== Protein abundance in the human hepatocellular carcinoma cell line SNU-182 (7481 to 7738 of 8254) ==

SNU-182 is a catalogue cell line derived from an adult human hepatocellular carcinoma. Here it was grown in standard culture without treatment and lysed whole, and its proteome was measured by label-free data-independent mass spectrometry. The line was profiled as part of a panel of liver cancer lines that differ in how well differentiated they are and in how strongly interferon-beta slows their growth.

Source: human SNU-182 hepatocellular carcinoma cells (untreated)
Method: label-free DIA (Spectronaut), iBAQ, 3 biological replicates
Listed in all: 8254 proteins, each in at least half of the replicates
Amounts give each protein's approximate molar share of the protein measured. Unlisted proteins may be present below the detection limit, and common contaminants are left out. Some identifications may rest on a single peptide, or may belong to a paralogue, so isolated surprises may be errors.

7481. EPC1 Enhancer of polycomb homolog 1 [0.38 ppm]
7482. TBC1D2 TBC1 domain family member 2A [0.38 ppm]
7483. DTNB Dystrobrevin beta [0.37 ppm, found in 2 of 3]
7484. POC5 Centrosomal protein POC5 [0.37 ppm]
7485. TSPYL2 Testis-specific Y-encoded-like protein 2 [0.37 ppm]
7486. MFSD1 Lysosomal dipeptide transporter MFSD1 [0.37 ppm, found in 2 of 3]
7487. PNMA8A Paraneoplastic antigen-like protein 8A [0.37 ppm]
7488. MEX3C RNA-binding E3 ubiquitin-protein ligase MEX3C [0.37 ppm]
7489. UBXN2A UBX domain-containing protein 2A [0.37 ppm, found in 2 of 3]
7490. FLT1 Vascular endothelial growth factor receptor 1 [0.37 ppm]
7491. NEK4 Serine/threonine-protein kinase Nek4 [0.37 ppm, found in 2 of 3]
7492. DGKE Diacylglycerol kinase epsilon [0.37 ppm]
7493. APOBEC3D DNA dC->dU-editing enzyme APOBEC-3D [0.37 ppm]
7494. ALDH1L2 Mitochondrial 10-formyltetrahydrofolate dehydrogenase [0.37 ppm]
7495. SEL1L3 Protein sel-1 homolog 3 [0.37 ppm, found in 2 of 3]
7496. TMEM161A Transmembrane protein 161A [0.37 ppm]
7497. STARD3 StAR-related lipid transfer protein 3 [0.37 ppm]
7498. ZCCHC4 rRNA N(6)-adenosine-methyltransferase ZCCHC4 [0.37 ppm, found in 2 of 3]
7499. PDE3B cGMP-inhibited 3',5'-cyclic phosphodiesterase 3B [0.37 ppm]
7500. SRF Serum response factor [0.37 ppm]
7501. ZDHHC18 Palmitoyltransferase ZDHHC18 [0.37 ppm]
7502. RUSC1 AP-4 complex accessory subunit RUSC1 [0.36 ppm, found in 2 of 3]
7503. GYG2 Glycogenin-2 [0.36 ppm, found in 2 of 3]
7504. LHCGR Lutropin-choriogonadotropic hormone receptor [0.36 ppm, found in 2 of 3]
7505. GRAMD2B GRAM domain-containing protein 2B [0.36 ppm]
7506. RALGAPA2 Ral GTPase-activating protein subunit alpha-2 [0.36 ppm]
7507. B9D2 B9 domain-containing protein 2 [0.36 ppm, found in 2 of 3]
7508. ALKBH8 tRNA (carboxymethyluridine(34)-5-O)-methyltransferase ALKBH8 [0.36 ppm]
7509. NBR1 Next to BRCA1 gene 1 protein [0.36 ppm]
7510. SLC39A9 Zinc transporter ZIP9 [0.36 ppm, found in 2 of 3]
7511. RAB9B Ras-related protein Rab-9B [0.36 ppm, found in 2 of 3]
7512. BMP1 Bone morphogenetic protein 1 [0.36 ppm]
7513. UVSSA UV-stimulated scaffold protein A [0.36 ppm]
7514. DMXL2 DmX-like protein 2 [0.36 ppm]
7515. VEZF1 Vascular endothelial zinc finger 1 [0.36 ppm]
7516. OLFML2A Olfactomedin-like protein 2A [0.36 ppm]
7517. GGACT Gamma-glutamylaminecyclotransferase [0.36 ppm, found in 2 of 3]
7518. PLAAT3 Phospholipase A and acyltransferase 3 [0.36 ppm]
7519. MELK Maternal embryonic leucine zipper kinase [0.36 ppm]
7520. TKTL2 Transketolase-like protein 2 [0.35 ppm, found in 2 of 3]
7521. ULBP3 UL16-binding protein 3 [0.35 ppm, found in 2 of 3]
7522. NCAM2 Neural cell adhesion molecule 2 [0.35 ppm]
7523. JMJD1C Probable JmjC domain-containing histone demethylation protein 2C [0.35 ppm]
7524. DIPK1A Divergent protein kinase domain 1A [0.35 ppm, found in 2 of 3]
7525. KIF18B Kinesin-like protein KIF18B [0.35 ppm, found in 2 of 3]
7526. ZNF800 Zinc finger protein 800 [0.35 ppm, found in 2 of 3]
7527. ALPP Alkaline phosphatase, placental type [0.35 ppm, found in 2 of 3]
7528. JMJD4 2-oxoglutarate and iron-dependent oxygenase JMJD4 [0.35 ppm]
7529. GASK1B Golgi-associated kinase 1B [0.35 ppm, found in 2 of 3]
7530. CLIC6 Chloride intracellular channel protein 6 [0.35 ppm]
7531. MIIP Migration and invasion-inhibitory protein [0.35 ppm]
7532. SSX2IP Afadin- and alpha-actinin-binding protein [0.35 ppm]
7533. DAB2IP Disabled homolog 2-interacting protein [0.35 ppm]
7534. LACC1 Purine nucleoside phosphorylase LACC1 [0.35 ppm]
7535. BCL9 B-cell CLL/lymphoma 9 protein [0.34 ppm]
7536. CHFR E3 ubiquitin-protein ligase CHFR [0.34 ppm]
7537. SEMA3B Semaphorin-3B [0.34 ppm, found in 2 of 3]
7538. ASH1L Histone-lysine N-methyltransferase ASH1L [0.34 ppm]
7539. IL17RA Interleukin-17 receptor A [0.34 ppm, found in 2 of 3]
7540. PIAS4 E3 SUMO-protein ligase PIAS4 [0.34 ppm, found in 2 of 3]
7541. SIMC1 SUMO-interacting motif-containing protein 1 [0.34 ppm]
7542. ZNF407 Zinc finger protein 407 [0.34 ppm]
7543. SALL4 Sal-like protein 4 [0.34 ppm]
7544. OBI1 ORC ubiquitin ligase 1 [0.34 ppm]
7545. TNRC6C Trinucleotide repeat-containing gene 6C protein [0.34 ppm]
7546. GLI3 Transcriptional activator GLI3 [0.34 ppm]
7547. MARCHF6 E3 ubiquitin-protein ligase MARCHF6 [0.34 ppm]
7548. MAF1 Repressor of RNA polymerase III transcription MAF1 homolog [0.34 ppm, found in 2 of 3]
7549. RBFA Putative ribosome-binding factor A, mitochondrial [0.34 ppm, found in 2 of 3]
7550. DOLPP1 Dolichyldiphosphatase 1 [0.34 ppm]
7551. TOPORS E3 ubiquitin-protein ligase Topors [0.33 ppm]
7552. GXYLT2 Glucoside xylosyltransferase 2 [0.33 ppm]
7553. FBN2 Fibrillin-2 [0.33 ppm]
7554. ZNF771 Zinc finger protein 771 [0.33 ppm]
7555. C3orf33 Protein C3orf33 [0.33 ppm, found in 2 of 3]
7556. S1PR3 Sphingosine 1-phosphate receptor 3 [0.33 ppm, found in 2 of 3]
7557. SLC25A17 Peroxisomal membrane protein PMP34 [0.33 ppm, found in 2 of 3]
7558. RAD51AP1 RAD51-associated protein 1 [0.33 ppm]
7559. EPC2 Enhancer of polycomb homolog 2 [0.33 ppm]
7560. PREX2 Phosphatidylinositol 3,4,5-trisphosphate-dependent Rac exchanger 2 protein [0.33 ppm]
7561. C1orf159 Uncharacterized protein C1orf159 [0.33 ppm, found in 2 of 3]
7562. FOXRED2 FAD-dependent oxidoreductase domain-containing protein 2 [0.33 ppm, found in 2 of 3]
7563. CLMP CXADR-like membrane protein [0.33 ppm]
7564. NSD2 Histone-lysine N-methyltransferase NSD2 [0.33 ppm]
7565. EXPH5 Exophilin-5 [0.33 ppm]
7566. C19orf53 Leydig cell tumor 10 kDa protein homolog [0.33 ppm, found in 2 of 3]
7567. SPG11 Spatacsin [0.33 ppm]
7568. SNX29 Sorting nexin-29 [0.33 ppm]
7569. CACFD1 Calcium channel flower homolog [0.33 ppm, found in 2 of 3]
7570. E2F4 Transcription factor E2F4 [0.33 ppm, found in 2 of 3]
7571. AP4B1 AP-4 complex subunit beta-1 [0.33 ppm]
7572. BNIP2 BCL2/adenovirus E1B 19 kDa protein-interacting protein 2 [0.32 ppm, found in 2 of 3]
7573. SREBF2 Sterol regulatory element-binding protein 2 [0.32 ppm, found in 2 of 3]
7574. SHC2 SHC-transforming protein 2 [0.32 ppm]
7575. PMS2CL Protein PMS2CL [0.32 ppm, found in 2 of 3]
7576. IBTK Inhibitor of Bruton tyrosine kinase [0.32 ppm]
7577. NRCAM Neuronal cell adhesion molecule [0.32 ppm, found in 2 of 3]
7578. ZNF462 Zinc finger protein 462 [0.32 ppm]
7579. METTL6 tRNA N(3)-cytidine methyltransferase METTL6 [0.32 ppm]
7580. GFOD2 Glucose-fructose oxidoreductase domain-containing protein 2 [0.32 ppm, found in 2 of 3]
7581. SLC35C2 Solute carrier family 35 member C2 [0.32 ppm]
7582. SLIT2 Slit homolog 2 protein [0.32 ppm]
7583. OR9A1P Olfactory receptor 9A1 [0.32 ppm]
7584. NHSL2 NHS-like protein 2 [0.31 ppm]
7585. DNAAF2 Protein kintoun [0.31 ppm, found in 2 of 3]
7586. SYNE2 Nesprin-2 [0.31 ppm]
7587. WASHC2C WASH complex subunit 2C [0.31 ppm]
7588. ZDHHC8 Palmitoyltransferase ZDHHC8 [0.31 ppm]
7589. BARD1 BRCA1-associated RING domain protein 1 [0.31 ppm]
7590. MFSD6 Major facilitator superfamily domain-containing protein 6 [0.31 ppm]
7591. WWOX WW domain-containing oxidoreductase [0.31 ppm]
7592. STX2 Syntaxin-2 [0.31 ppm]
7593. CRYBG3 Very large A-kinase anchor protein [0.31 ppm]
7594. PAN2 PAN2-PAN3 deadenylation complex catalytic subunit PAN2 [0.31 ppm]
7595. UGT2A2 UDP-glucuronosyltransferase 2A2 [0.31 ppm, found in 2 of 3]
7596. LIMK2 LIM domain kinase 2 [0.31 ppm, found in 2 of 3]
7597. WWC1 Protein KIBRA [0.31 ppm]
7598. C2CD2 C2 domain-containing protein 2 [0.31 ppm]
7599. LIPG Endothelial lipase [0.31 ppm]
7600. RPL36A Large ribosomal subunit protein eL42 [0.31 ppm, found in 2 of 3]
7601. NFATC3 Nuclear factor of activated T-cells, cytoplasmic 3 [0.31 ppm]
7602. ZNF644 Zinc finger protein 644 [0.31 ppm]
7603. CYLD Ubiquitin carboxyl-terminal hydrolase CYLD [0.31 ppm]
7604. PUS10 tRNA pseudouridine synthase Pus10 [0.31 ppm]
7605. ZKSCAN8 Zinc finger protein with KRAB and SCAN domains 8 [0.31 ppm]
7606. RAPGEF1 Rap guanine nucleotide exchange factor 1 [0.3 ppm]
7607. TTC14 Tetratricopeptide repeat protein 14 [0.3 ppm, found in 2 of 3]
7608. MUC19 Mucin-19 [0.3 ppm]
7609. KAT6A Histone acetyltransferase KAT6A [0.3 ppm, found in 2 of 3]
7610. RAB11FIP2 Rab11 family-interacting protein 2 [0.3 ppm]
7611. SMPDL3B Acid sphingomyelinase-like phosphodiesterase 3b [0.3 ppm, found in 2 of 3]
7612. SHROOM3 Protein Shroom3 [0.3 ppm]
7613. ATG10 Ubiquitin-like-conjugating enzyme ATG10 [0.3 ppm]
7614. RC3H1 Roquin-1 [0.3 ppm]
7615. FHDC1 FH2 domain-containing protein 1 [0.3 ppm]
7616. SLC9A8 Sodium/hydrogen exchanger 8 [0.3 ppm, found in 2 of 3]
7617. APPBP2 Amyloid protein-binding protein 2 [0.3 ppm]
7618. CRTC3 CREB-regulated transcription coactivator 3 [0.3 ppm]
7619. AHDC1 Transcription factor Gibbin [0.3 ppm]
7620. DGKH Diacylglycerol kinase eta [0.3 ppm]
7621. ABCA3 Phospholipid-transporting ATPase ABCA3 [0.3 ppm, found in 2 of 3]
7622. HNF1A Hepatocyte nuclear factor 1-alpha [0.3 ppm, found in 2 of 3]
7623. HIVEP1 Zinc finger protein 40 [0.29 ppm]
7624. NEFH Neurofilament heavy polypeptide [0.29 ppm]
7625. SMUG1 Single-strand selective monofunctional uracil DNA glycosylase [0.29 ppm, found in 2 of 3]
7626. SULT1E1 Sulfotransferase 1E1 [0.29 ppm, found in 2 of 3]
7627. RGPD5 RANBP2-like and GRIP domain-containing protein 5/6 [0.29 ppm]
7628. WDR20 WD repeat-containing protein 20 [0.29 ppm]
7629. TNRC6A Trinucleotide repeat-containing gene 6A protein [0.29 ppm]
7630. R3HCC1L Coiled-coil domain-containing protein R3HCC1L [0.29 ppm]
7631. KANSL3 KAT8 regulatory NSL complex subunit 3 [0.29 ppm]
7632. LRR1 Leucine-rich repeat protein 1 [0.29 ppm, found in 2 of 3]
7633. ANTXR2 Anthrax toxin receptor 2 [0.29 ppm]
7634. SERPINB10 Serpin B10 [0.29 ppm]
7635. FASTK Fas-activated serine/threonine kinase [0.28 ppm, found in 2 of 3]
7636. PDZRN3 E3 ubiquitin-protein ligase PDZRN3 [0.28 ppm]
7637. MAP2K5 Dual specificity mitogen-activated protein kinase kinase 5 [0.28 ppm]
7638. HBP1 HMG box-containing protein 1 [0.28 ppm, found in 2 of 3]
7639. GPRIN1 G protein-regulated inducer of neurite outgrowth 1 [0.28 ppm]
7640. SMOX Spermine oxidase [0.28 ppm, found in 2 of 3]
7641. RUNX3 Runt-related transcription factor 3 [0.28 ppm]
7642. DENND4B DENN domain-containing protein 4B [0.28 ppm]
7643. INO80 Chromatin-remodeling ATPase INO80 [0.28 ppm]
7644. HSPBAP1 HSPB1-associated protein 1 [0.28 ppm]
7645. MAGEA11 Melanoma-associated antigen 11 [0.28 ppm, found in 2 of 3]
7646. CLUAP1 Clusterin-associated protein 1 [0.28 ppm]
7647. EPHA4 Ephrin type-A receptor 4 [0.28 ppm]
7648. CYREN Cell cycle regulator of non-homologous end joining [0.28 ppm, found in 2 of 3]
7649. CRACD Capping protein-inhibiting regulator of actin dynamics [0.28 ppm]
7650. LY6H Lymphocyte antigen 6H [0.28 ppm]
7651. ARHGAP32 Rho GTPase-activating protein 32 [0.28 ppm]
7652. TECPR1 Tectonin beta-propeller repeat-containing protein 1 [0.28 ppm]
7653. ZNF131 Zinc finger protein 131 [0.27 ppm, found in 2 of 3]
7654. GNAO1 Guanine nucleotide-binding protein G(o) subunit alpha [0.27 ppm]
7655. TBC1D25 TBC1 domain family member 25 [0.27 ppm, found in 2 of 3]
7656. TTC8 Tetratricopeptide repeat protein 8 [0.27 ppm]
7657. ZNF770 Zinc finger protein 770 [0.27 ppm]
7658. ELAVL3 ELAV-like protein 3 [0.27 ppm, found in 2 of 3]
7659. DOP1B Protein DOP1B [0.27 ppm]
7660. GZF1 GDNF-inducible zinc finger protein 1 [0.27 ppm]
7661. MAD2L1BP MAD2L1-binding protein [0.27 ppm, found in 2 of 3]
7662. CREB5 Cyclic AMP-responsive element-binding protein 5 [0.27 ppm]
7663. BDP1 Transcription factor TFIIIB component B'' homolog [0.27 ppm]
7664. NOTUM Palmitoleoyl-protein carboxylesterase NOTUM [0.27 ppm, found in 2 of 3]
7665. ARHGAP27 Rho GTPase-activating protein 27 [0.27 ppm, found in 2 of 3]
7666. STAT6 Signal transducer and activator of transcription 6 [0.27 ppm, found in 2 of 3]
7667. ENGASE Cytosolic endo-beta-N-acetylglucosaminidase [0.27 ppm]
7668. GPSM2 G-protein-signaling modulator 2 [0.27 ppm, found in 2 of 3]
7669. OMA1 Metalloendopeptidase OMA1, mitochondrial [0.27 ppm, found in 2 of 3]
7670. LRP8 Low-density lipoprotein receptor-related protein 8 [0.27 ppm, found in 2 of 3]
7671. EME1 Structure-specific endonuclease subunit EME1 [0.27 ppm, found in 2 of 3]
7672. KCTD8 BTB/POZ domain-containing protein KCTD8 [0.26 ppm]
7673. COP1 E3 ubiquitin-protein ligase COP1 [0.26 ppm, found in 2 of 3]
7674. WASH6P WAS protein family homolog 6 [0.26 ppm]
7675. BTN2A2 Butyrophilin subfamily 2 member A2 [0.26 ppm, found in 2 of 3]
7676. SCAP Sterol regulatory element-binding protein cleavage-activating protein [0.26 ppm]
7677. ZNF564 Zinc finger protein 564 [0.26 ppm]
7678. SSBP4 Single-stranded DNA-binding protein 4 [0.26 ppm]
7679. TCIRG1 V-type proton ATPase 116 kDa subunit a 3 [0.26 ppm, found in 2 of 3]
7680. ZNF22 Zinc finger protein 22 [0.26 ppm, found in 2 of 3]
7681. SLC39A8 Metal cation symporter ZIP8 [0.26 ppm, found in 2 of 3]
7682. ST18 Suppression of tumorigenicity 18 protein [0.26 ppm, found in 2 of 3]
7683. ZMYM1 Zinc finger MYM-type protein 1 [0.26 ppm]
7684. SLC2A8 Solute carrier family 2, facilitated glucose transporter member 8 [0.26 ppm]
7685. TNXB Tenascin-X [0.26 ppm]
7686. TMEM143 Transmembrane protein 143 [0.26 ppm]
7687. ZFHX3 Zinc finger homeobox protein 3 [0.25 ppm]
7688. NR2F2 COUP transcription factor 2 [0.25 ppm]
7689. ALX4 Homeobox protein aristaless-like 4 [0.25 ppm]
7690. MBTPS1 Membrane-bound transcription factor site-1 protease [0.25 ppm, found in 2 of 3]
7691. KLHL5 Kelch-like protein 5 [0.25 ppm, found in 2 of 3]
7692. LMBRD1 Lysosomal cobalamin transport escort protein LMBD1 [0.25 ppm]
7693. PRR36 Proline-rich protein 36 [0.25 ppm]
7694. LIAT1 Protein LIAT1 [0.25 ppm, found in 2 of 3]
7695. CD300A CMRF35-like molecule 8 [0.25 ppm]
7696. RAP1GAP Rap1 GTPase-activating protein 1 [0.25 ppm, found in 2 of 3]
7697. SLC25A26 Mitochondrial S-adenosylmethionine carrier protein [0.25 ppm, found in 2 of 3]
7698. USP6NL USP6 N-terminal-like protein [0.25 ppm]
7699. C1RL Complement C1r subcomponent-like protein [0.25 ppm]
7700. KANSL1 KAT8 regulatory NSL complex subunit 1 [0.25 ppm]
7701. BTK Tyrosine-protein kinase BTK [0.25 ppm]
7702. RAPGEF2 Rap guanine nucleotide exchange factor 2 [0.25 ppm]
7703. GAB1 GRB2-associated-binding protein 1 [0.25 ppm]
7704. DCUN1D4 DCN1-like protein 4 [0.24 ppm, found in 2 of 3]
7705. USP30 Ubiquitin carboxyl-terminal hydrolase 30 [0.24 ppm]
7706. STARD9 StAR-related lipid transfer protein 9 [0.24 ppm]
7707. CDCA7L Cell division cycle-associated 7-like protein [0.24 ppm, found in 2 of 3]
7708. SLC28A1 Sodium/nucleoside cotransporter 1 [0.24 ppm, found in 2 of 3]
7709. TFDP3 Transcription factor Dp family member 3 [0.24 ppm]
7710. LRP10 Low-density lipoprotein receptor-related protein 10 [0.24 ppm]
7711. SLC29A1 Equilibrative nucleoside transporter 1 [0.24 ppm, found in 2 of 3]
7712. TNFAIP3 Tumor necrosis factor alpha-induced protein 3 [0.24 ppm, found in 2 of 3]
7713. DPH7 Diphthine methyltransferase [0.24 ppm, found in 2 of 3]
7714. TRIM14 Tripartite motif-containing protein 14 [0.24 ppm, found in 2 of 3]
7715. PPFIA3 Liprin-alpha-3 [0.24 ppm]
7716. ZNF316 Zinc finger protein 316 [0.24 ppm]
7717. POMT1 Protein O-mannosyl-transferase 1 [0.24 ppm, found in 2 of 3]
7718. CREB3L1 Cyclic AMP-responsive element-binding protein 3-like protein 1 [0.24 ppm]
7719. NOMO1 BOS complex subunit NOMO1 [0.24 ppm]
7720. PLA2G4D Cytosolic phospholipase A2 delta [0.24 ppm]
7721. TBC1D1 TBC1 domain family member 1 [0.24 ppm]
7722. ZNF106 Zinc finger protein 106 [0.24 ppm]
7723. APEX2 DNA-(apurinic or apyrimidinic site) endonuclease 2 [0.24 ppm]
7724. NUDT18 8-oxo-dGDP phosphatase NUDT18 [0.24 ppm]
7725. PRICKLE2 Prickle-like protein 2 [0.24 ppm, found in 2 of 3]
7726. PREX1 Phosphatidylinositol 3,4,5-trisphosphate-dependent Rac exchanger 1 protein [0.24 ppm]
7727. STX11 Syntaxin-11 [0.24 ppm, found in 2 of 3]
7728. MIER2 Mesoderm induction early response protein 2 [0.24 ppm, found in 2 of 3]
7729. ALPL Alkaline phosphatase, tissue-nonspecific isozyme [0.24 ppm]
7730. HOMEZ Homeobox and leucine zipper protein Homez [0.24 ppm, found in 2 of 3]
7731. RXYLT1 Ribitol-5-phosphate xylosyltransferase 1 [0.23 ppm, found in 2 of 3]
7732. CBY1 Protein chibby homolog 1 [0.23 ppm, found in 2 of 3]
7733. HECTD4 Probable E3 ubiquitin-protein ligase HECTD4 [0.23 ppm]
7734. OLFML1 Olfactomedin-like protein 1 [0.23 ppm]
7735. ZC3H6 Zinc finger CCCH domain-containing protein 6 [0.23 ppm]
7736. KCTD6 BTB/POZ domain-containing protein KCTD6 [0.23 ppm, found in 2 of 3]
7737. SP6 Transcription factor Sp6 [0.23 ppm]
7738. CD163L1 Scavenger receptor cysteine-rich type 1 protein M160 [0.23 ppm]